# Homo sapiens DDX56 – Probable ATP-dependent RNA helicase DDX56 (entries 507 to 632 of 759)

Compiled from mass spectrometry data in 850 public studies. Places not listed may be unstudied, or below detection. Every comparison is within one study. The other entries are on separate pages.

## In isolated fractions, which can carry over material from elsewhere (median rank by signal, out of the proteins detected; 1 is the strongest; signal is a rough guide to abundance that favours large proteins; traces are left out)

* RPE1 cells, chromatin — no. 520 of 4600 (1 study)
* foreskin fibroblasts, nucleus — no. 520 of 4500 (1 study)
* KBM-7 cells, chromatin — no. 550 of 3200 (1 study)
* HEK293T cells, REEP5-positive ER membrane vesicles — no. 610 of 3700 (1 study)
* U2OS cells, chromatin — no. 620 of 3600 (2 studies, 280 to 950)
* IMR-90 cells, insoluble fraction — no. 940 of 7300 (1 study)
* Huh7 cells, nucleus — no. 720 of 4200 (1 study)
* HCT116 cells, nucleus — no. 720 of 3500 (3 studies, 550 to 1000)
* PNT2 cells, membranes — no. 700 of 3000 (1 study)
* HEK293 cells, nucleoplasm — no. 770 of 3400 (1 study)
* U2OS cells, microtubule-enriched residue — no. 710 of 2800 (1 study)
* U2OS cells, nucleus — no. 750 of 3100 (1 study)
* K562 cells, lysosomes — no. 870 of 3700 (1 study)
* HEK293F cells, nucleus — no. 1000 of 5100 (1 study)
* fibroblasts, nucleus (Homo sapiens with Murine respirovirus) — no. 1200 of 6600 (1 study)
* ARH-77 cells, cell surface — no. 730 of 2500 (1 study)
* fibroblasts, nucleus — no. 1200 of 6600 (1 study)
* RPMI 8226 cells, cell surface — no. 900 of 3400 (1 study)
* iPSC-derived cardiac fibroblast matrix, decellularized extracellular matrix — no. 1200 of 5700 (1 study)
* Jurkat cells, extracellular vesicles — no. 1200 of 4600 (1 study)
* naive pluripotent stem cells, chromatin — no. 1600 of 5600 (1 study)
* engineered vascular tissue, ECM-enriched extract (guanidine) — no. 2200 of 7800 (1 study)

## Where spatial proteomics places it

* nucleus — U2OS cells, NCI-H1568 cells, NCI-H1975 cells, NCI-H2009 cells, NCI-H727 cells, Flp-In 293 cells, liver, SGBS adipocytes, CFBE41o- cells
* nucleolus — HEK293 cells, THP-1 cells, HCT116 cells

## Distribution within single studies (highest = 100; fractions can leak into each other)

* biliary tract cancer cell lines 100, upper aerodigestive tract cancer cell lines 72, esophagus cancer cell lines 68, skin cancer cell lines 68, down to bone cancer cell lines 40
* REH cells cell surface 100, KOPN-8 cells cell surface 75, EBV B lymphoblastoid cells cell surface 73, RS4;11 cells cell surface 67, down to TOM-1 cells cell surface 32
* PLB-985 cells 100, SD-1 cells 96, U-937 cells 84, SIG-M5 cells 77, down to MOLM-13 cells 40
* G-361 cells 100, SK-MEL-3 cells 88, A375 cells 77, RPMI-7951 cells 68, down to SK-MEL-1 cells 44
* KYSE-270 cells 100, SU.86.86 cells 81, TT cells 25, COR-L24 cells 21
* PNT2 cells membranes 100, SK-BR-3 cells membranes 61
* HCT116 cells 100, HEK293T cells 91, U2OS cells 80, RPE1 cells 57
* HuH-6 cells 100, HLF cells 85, HepG2 cells 84, PH5CH hepatocytes 78, down to Huh7 cells 42
* AsPC-1 cells 100, SW1990 cells 95, MIA PaCa-2 cells 83, HPAC cells 65, down to Panc 10.05 cells 55
* Huh-6 cells 100, PH5CH-LTm cells 91, PH5CM-LTb1 cells 89, HLF cells 84, down to Huh7 cells 42
* ES-2 cells 100, IGROV1 cells 92, A2780 cells 84, NIH:OVCAR-3 cells 82, down to KURAMOCHI cells 35
* K562 cells 100, MOLM-16 cells 45, NOMO-1 cells 30
* fractions of HEK293T cells: microsomes 100, REEP5-positive ER membrane vesicles 80, whole 38
* fractions of HEK293T cells: microsomes 100, whole 39, SEC61b-positive ER membrane vesicles 31

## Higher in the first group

* ITM2B knockdown vs control [migrasomes purified from human 786-O renal carcinoma cells]: 2.2-fold (n=3)
* riboflavin-deficient vs 1 µM riboflavin medium, 144 h [human A375 melanoma cells]: 1.5-fold (n=5)
* CR-1-31-B (10 nM, 36 h) vs DMSO [human A375 melanoma cells]: 1.5-fold (n=4)
* NS1 G184R vs NS1 G184 virus (S103/I106 background) [human A549 cells]: 1.7-fold (n=6)
* NS1 G184R vs NS1 G184 virus (F103/M106 background) [human A549 cells]: 3-fold (n=6)
* NS1 G184R vs NS1 G184 virus (dsRNA-binding mutant, F103/M106 background) [human A549 cells]: 1.6-fold (n=6)
* EBV infection (2 days) vs uninfected [primary B cells isolated from human peripheral blood and cultured]: 2-fold (n=3)
* EBV infection (4 days) vs uninfected [primary B cells isolated from human peripheral blood and cultured]: 2.1-fold (n=3)
* EBV infection (7 days) vs uninfected [primary B cells isolated from human peripheral blood and cultured]: 1.9-fold (n=3)
* EBV infection (14 days) vs uninfected [primary B cells isolated from human peripheral blood and cultured]: 1.7-fold (n=3)
* EBV infection (28 days) vs uninfected [primary B cells isolated from human peripheral blood and cultured]: 1.6-fold (n=3)
* 48 h after BCR stimulation vs before stimulation [primary chronic lymphocytic leukemia B cells from peripheral blood of patients, cultured ex vivo]: 2.4-fold (n=6)
* 96 h after BCR stimulation vs before stimulation [primary chronic lymphocytic leukemia B cells from peripheral blood of patients, cultured ex vivo]: 2.5-fold (n=6)
* colorectal cancer tumor vs adjacent normal tissue [colon tissue from colorectal cancer patients]: 2.4-fold (n=45)
* cysteine vs untreated [human cultured cells]: 1.8-fold (n=3)
* neoplastic parenchyma vs histologically healthy acinar parenchyma [microdissected parenchymal regions of pancreas from pancreatic ductal adenocarcinoma patients]: 2.4-fold (n=9)
* invasive carcinoma vs FOXJ1-negative epithelium [laser-microdissected epithelial cells from human fallopian tube lesions and high-grade serous carcinoma]: 1.8-fold (n=6)
* MG132 vs DMSO in cysteine-free medium [human HEK293T cells]: 2.2-fold (n=4)
* narciclasine (24 h) vs DMSO [human HMC3 microglial cells]: 1.8-fold (n=3)
* 25 µM mitragynine (24 h) vs DMSO vehicle [human HT-29 colorectal adenocarcinoma cells]: 1.5-fold (n=5)
* 50 µM mitragynine (24 h) vs DMSO vehicle [human HT-29 colorectal adenocarcinoma cells]: 1.8-fold (n=5)
* iPSC 201B7 vs parental dermal fibroblasts [human induced pluripotent stem cells 201B7 vs human dermal fibroblasts HDF1388 in culture]: 2.8-fold (n=3)
* activation for 6 h vs unstimulated [human Jurkat T cells]: 1.5-fold (n=3)
* hepatocellular carcinoma tumor vs adjacent non-tumor tissue [liver tissue from patients with hepatocellular carcinoma]: 2.3-fold (n=124)
* lung tumor vs normal tumor-adjacent tissue [lung tissue of non-small cell lung cancer patients]: 1.6-fold (n=25)
* classical Hodgkin lymphoma cells vs small lymphocytic lymphoma cells [laser-microdissected cells from FFPE lymph node tissue of a patient with composite lymphoma]: 2.1-fold (n=4, technical repeats)
* stimulation (anti-CD3/CD28, IL-12, IL-18, 18 h) vs IL-2 only [IL-2 expanded human MAIT cells isolated from blood and cultured]: 1.9-fold (n=4)
* FGF4 (24 h) vs control [human MCF-7 breast cancer cells]: 1.6-fold (n=3)
* CPYPP (10 µM, 24 h) vs untreated [human MDA-MB-435 cells]: 1.7-fold (n=2)
* IGF1 supplementation vs none, day 3 of differentiation [primary human myotubes differentiated in culture from skeletal muscle myoblasts in serum-free medium]: 2.1-fold (n=4)
* 12 h after enzymatic dissociation vs undissociated monolayer [human induced pluripotent stem cell-derived retinal pigment epithelium monolayers]: 1.6-fold (n=3)
* 48 h after enzymatic dissociation vs undissociated monolayer [human induced pluripotent stem cell-derived retinal pigment epithelium monolayers]: 1.4-fold (n=3)
* H2O2 (60 min) vs untreated [chromatin fraction of human U2OS cells]: 2.1-fold (n=4)
* TBXT-inhibiting DARPin D4 vs control DARPin E3_5, both with non-targeting sgRNA [human UM-Chor1 chordoma cells expressing Cas9]: 2.3-fold (n=3)
* TBXT-inhibiting DARPin D4 vs control DARPin E3_5, both with IGFBP3 knockout [human UM-Chor1 chordoma cells expressing Cas9]: 1.7-fold (n=3)

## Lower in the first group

* PR8 wild-type influenza A virus infection vs mock [human A549 cells]: 2.6-fold (n=6)
* PR8 virus with NS1 F103/M106 infection vs mock [human A549 cells]: 4.7-fold (n=6)
* RTCB knockout vs non-targeting control, both pre-treated with interferon alpha [human A549 lung adenocarcinoma cells pre-treated with interferon alpha]: 1.5-fold (n=4)
* SARS-CoV-2 infection (24 h) vs uninfected [human A549-ACE2 cells]: 1.3-fold (n=2)
* 3D culture vs 2D adherent culture, control shGFP cells [human A673 Ewing sarcoma cells]: 1.4-fold (n=3)
* osteogenic induction for 14 days vs growth medium (day 0), mock control cells [human ASC/TERT1 adipose-derived mesenchymal stem cells carrying an empty vector]: 1.6-fold (n=3)
* prototypic OROV BeAn infection vs mock [brain organoids derived from human induced pluripotent stem cells]: 6.7-fold (n=3)
* BT-549 triple-negative breast cancer cells vs non-tumorigenic MCF-10A cells [human BT-549 breast cancer cells vs human MCF-10A breast epithelial cells]: 1.8-fold (n=9)
* SARS-CoV-2 infection (24 h) vs mock [human Calu-3 cells]: 1.8-fold (n=3)
* day 25 vs day 0 of differentiation [human cerebral organoids derived from stem cells]: 1.4-fold (n=4)
* day 43 vs day 0 of differentiation [human cerebral organoids derived from stem cells]: 1.9-fold (n=4)
* day 70 vs day 0 of differentiation [human cerebral organoids derived from stem cells]: 2-fold (n=4)
* day 120 vs day 0 of differentiation [human cerebral organoids derived from stem cells]: 2-fold (n=4)
* differentiated cells vs stem cells [differentiated epithelial cells of human colon organoids grown in vitro vs stem cells of human colon organoids grown in vitro]: 1.5-fold (n=3)
* cortical organoids (IDMA medium) vs undifferentiated iPSCs [10-week cortical organoids differentiated from human induced pluripotent stem cells vs human induced pluripotent stem cells (UCLiOO017-A-1 line)]: 24-fold (n=3)
* cortical organoids (BrainPhys medium) vs undifferentiated iPSCs [10-week cortical organoids differentiated from human induced pluripotent stem cells vs human induced pluripotent stem cells (UCLiOO017-A-1 line)]: 34-fold (n=3)
* 14 days of differentiation (PBS) vs undifferentiated [human neural stem cells differentiated in culture for 14 days vs human neural stem cells in culture]: 1.9-fold (n=3)
* 30 days of differentiation vs undifferentiated stem cells [human neocortex-derived neuroepithelial stem cell cultures]: 2.8-fold (n=3)
* 60 days of differentiation vs undifferentiated stem cells [human neocortex-derived neuroepithelial stem cell cultures]: 4.3-fold (n=3)
* 90 days of differentiation vs undifferentiated stem cells [human neocortex-derived neuroepithelial stem cell cultures]: 2.1-fold (n=3)
* 120 days of differentiation vs undifferentiated stem cells [human neocortex-derived neuroepithelial stem cell cultures]: 3.3-fold (n=2)
* embryoid body differentiation vs undifferentiated stem cells [embryoid bodies differentiated from human H9 embryonic stem cells vs human H9 embryonic stem cells]: 1.3-fold (n=3)
* embryoid body differentiation vs undifferentiated stem cells [embryoid bodies differentiated from human HS980 embryonic stem cells vs human HS980 embryonic stem cells]: 1.3-fold (n=3)
* doxycycline-induced EWSR1-FLI1 knockdown vs untreated [human EW-7 Ewing sarcoma cells with doxycycline-inducible EWSR1-FLI1 shRNA]: 1.5-fold (n=3)
* HSV-1 infection 36 h vs 0 h [human gingival fibroblasts cultured in vitro]: 2.6-fold (n=3)
* HSV-1 infection 48 h vs 0 h [human gingival fibroblasts cultured in vitro]: 2.8-fold (n=3)
* HSV-1 infection 72 h vs 0 h [human gingival fibroblasts cultured in vitro]: 2.2-fold (n=3)
* 5 µM FRB44 vs untreated [patient-derived GNS166 glioma stem cells cultured as adherent neural stem cell cultures]: 1.8-fold (n=4)
* 5 µM FRB56 vs untreated [patient-derived GNS166 glioma stem cells cultured as adherent neural stem cell cultures]: 1.8-fold (n=4)
* gefitinib-resistant HCC827/GR vs parental HCC827 [human HCC827 lung adenocarcinoma cells]: 1.8-fold (n=3)
* dTAG ligand treatment vs untreated [human HCT116 cells with dTAG-tagged Symplekin]: 1.9-fold (n=4)
* Httex1 72Q-GFP vs GFP alone [urea-soluble insoluble fraction of human HEK293 cells transfected with huntingtin exon 1 constructs]: 1.6-fold (n=3)
* BI03058451 (1 µM, 24 h) vs DMSO [human HEK293 cells]: 1.3-fold (n=3)
* cycloheximide (100 µg/ml, 24 h) vs DMSO [human HEK293 cells]: 1.4-fold (n=3)
* CC-885 (1 µM, 24 h) vs DMSO [human HEK293 cells]: 1.3-fold (n=3)
* chronic heat stress 39 °C for 4 days vs 37 °C, Hsp90α knockout [human HEK293T cells]: 2.2-fold (n=3)
* chronic heat stress 39 °C for 4 days vs 37 °C, Hsp90β knockout [human HEK293T cells]: 2-fold (n=3)
* 14 days on 2D polystyrene vs day 0 [CD34-positive hematopoietic stem cells from mobilized peripheral blood of healthy donors, expanded in vitro]: 2-fold (n=4)
* 14 days on 3D PDMS scaffolds vs day 0 [CD34-positive hematopoietic stem cells from mobilized peripheral blood of healthy donors, expanded in vitro]: 2.1-fold (n=4)
* day 11 vs day 7 of culture [human hematopoietic stem cells cultured ex vivo]: 4.3-fold (n=4)
* MVA infection (12 h) vs mock-infected [human HFFF-TERT telomerase-immortalised foreskin fibroblasts]: 1.5-fold (n=2)
* MVA infection (18 h) vs mock-infected [human HFFF-TERT telomerase-immortalised foreskin fibroblasts]: 1.6-fold (n=2)
* HK83 Δhcp vs wild-type HK83, both with A. actinomycetemcomitans JP2 [immortalized human gingival keratinocyte HGEK-16 cells]: 2.9-fold (n=6)
* HK83 Δtle5 Δglh vs wild-type HK83, both with A. actinomycetemcomitans JP2 [immortalized human gingival keratinocyte HGEK-16 cells]: 3.1-fold (n=6)
* ionizing radiation-induced senescence vs proliferating cells [human hTERT RPE-1 retinal pigment epithelial cells]: 2.5-fold (n=4)
* Zika virus infection vs mock, in empty-vector control cells [human Huh7.5 hepatoma cells transduced with lentivirus]: 2.7-fold (n=4)
* day 7 vs day 0 of differentiation [human imBMEP-A immortalized bone marrow erythroid progenitor cells]: 8.1-fold (n=8)
* DMAG-17 (3 days) vs untreated [proliferative early-passage human IMR90 lung fibroblasts]: 1.6-fold (n=3)
* induced hepatocytes vs iPSCs, both control [induced hepatocytes differentiated from human iPSCs in culture vs human induced pluripotent stem cells]: 2-fold (n=5)
* Ngn2-induced neurons (18 days) vs hiPSCs [human hiPSC-derived Ngn2-induced neurons vs human hiPSCs]: 3.4-fold (n=2)
* day 2 vs day 0 of neuronal differentiation [H9 human embryonic stem cells differentiating into induced neurons by NGN2 induction]: 1.6-fold (n=2)
* day 4 vs day 0 of neuronal differentiation [H9 human embryonic stem cells differentiating into induced neurons by NGN2 induction]: 1.5-fold (n=2)
* day 6 vs day 0 of neuronal differentiation [H9 human embryonic stem cells differentiating into induced neurons by NGN2 induction]: 1.8-fold (n=2)